**Polar metabolites detected in cultured primary microglia from neonatal mice carrying human APOE3**

Microglia were isolated from the brains of newborn (P0–P3) APOE targeted-replacement mice, in which the mouse Apoe gene is replaced by the human APOE3 allele, the common variant not linked to raised Alzheimer's risk. The cells were grown to confluence in medium with fetal bovine serum and L-cell conditioned medium, a source of the growth factor M-CSF. Metabolism was quenched with cold 50% methanol, and the polar extract was derivatized with methoxyamine and MSTFA for GC-MS.

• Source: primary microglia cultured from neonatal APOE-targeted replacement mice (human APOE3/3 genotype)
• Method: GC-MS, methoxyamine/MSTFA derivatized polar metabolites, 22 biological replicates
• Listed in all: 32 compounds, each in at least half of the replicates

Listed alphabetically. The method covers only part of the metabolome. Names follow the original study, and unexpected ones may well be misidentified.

• Aspartic acid
• beta-Alanine
• Citric acid
• Creatinine
• Cysteine
• Fructose
• Fumaric acid
• GABA
• Glucose
• Glutamic acid
• Glutamine
• Glycerol 3-phosphate
• Glycine
• Glyoxylic acid
• Hypotaurine
• Isoleucine
• Itaconic acid
• Lactic acid
• Leucine
• Malic acid
• Ornithine
• Palmitic acid
• Pyroglutamic acid
• Pyruvic acid
• Stearic acid
• Succinic acid
• Taurine
• Threonic acid
• Threonine
• Tyrosine
• Urea
• Valine

The detected set covers central carbon metabolism, including pyruvate and lactate from glycolysis and citrate, succinate, fumarate and malate from the TCA cycle, together with amino acids and urea-cycle-related compounds such as ornithine and urea. Itaconic acid was detected; it is made from the TCA intermediate cis-aconitate by the enzyme IRG1 in myeloid cells and is best known as a product of inflammatory activation. Palmitic and stearic acid are common background signals in GC-MS, so their presence may not reflect the cells alone.